== Serine and arginine rich splicing factor 7 (SRSF7), Chlorocebus sabaeus [A0A0D9RIM7] ==

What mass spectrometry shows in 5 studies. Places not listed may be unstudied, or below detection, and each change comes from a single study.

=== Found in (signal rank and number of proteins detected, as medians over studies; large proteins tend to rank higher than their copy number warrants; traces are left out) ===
* COS-7 cells: #280 of 7900 (1 study)
* Vero E6 cells (Chlorocebus sabaeus with Severe acute respiratory syndrome coronavirus 2): #1300 of 4300 (4 studies, 430 to 2800)
* Vero E6 cells: #2600 of 5100 (2 studies, 2000 to 3100)